**Arabidopsis thaliana At5g14260, Uncharacterized protein At5g14260 [AT5G14260]**

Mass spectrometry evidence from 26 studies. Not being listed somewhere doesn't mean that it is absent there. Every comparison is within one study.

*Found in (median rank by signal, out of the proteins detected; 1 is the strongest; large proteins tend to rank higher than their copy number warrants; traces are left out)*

  seedling; #740 of 4500 (8 studies, middle half 620 to 830)
  leaf; #700 of 2900 (8 studies, middle half 570 to 980)
  leaf epidermis; #820 of 3700 (1 study)
  whole plant; #980 of 4600 (5 studies, 910 to 1100)
  leaf epidermis (Arabidopsis thaliana with Fusarium graminearum); #920 of 3600 (1 study)
  shoot; #1100 of 5000 (2 studies, 570 to 1600)
  seedling (Arabidopsis thaliana with Actinacidiphila bryophytorum); #810 of 2400 (1 study)
  seedling (Arabidopsis thaliana with Actinacidiphila cocklensis); #830 of 2400 (1 study)

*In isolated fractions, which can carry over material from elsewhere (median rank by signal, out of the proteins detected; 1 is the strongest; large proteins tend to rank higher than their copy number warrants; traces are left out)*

  leaf, ammonium sulfate fraction; #150 of 1300 (1 study)
  leaf, soluble fraction; #240 of 790 (1 study)

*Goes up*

  cold (5 °C, 7 days) in the dark vs 20 °C at standard light, both with dexamethasone [leaves of hydroponically grown Arabidopsis thaliana plants carrying dexamethasone-inducible Agrobacterium ipt (DEX:IPT)]: 2.7-fold
  bpg2-2 mutant vs wild type [3-day-old Arabidopsis thaliana seedlings]: 1.7-fold (n=3)

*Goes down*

  150 mM NaCl for 2 days vs untreated, in Col-0 [seedlings of Arabidopsis thaliana Col-0]: 2.3-fold (n=3)
  nitrogen starvation vs control with nitrogen [Arabidopsis thaliana Col-0 plants]: 2.7-fold (n=4)
  nitrogen starvation vs control with nitrogen, in atg5 knockout [Arabidopsis thaliana plants]: 3-fold (n=4)
  nitrogen starvation vs control with nitrogen, in atg7 knockout [Arabidopsis thaliana plants]: 2.4-fold (n=4)
  nitrogen starvation vs control with nitrogen, in atg8 nine-gene mutant [Arabidopsis thaliana plants]: 2.5-fold (n=4)

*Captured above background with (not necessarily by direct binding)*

  RGA-TurboID pull-down vs GFP-TurboID control [streptavidin pull-downs from Arabidopsis thaliana seedlings expressing RGA-TurboID vs streptavidin pull-downs from Arabidopsis thaliana seedlings expressing GFP-TurboID]: 2.1-fold (n=3)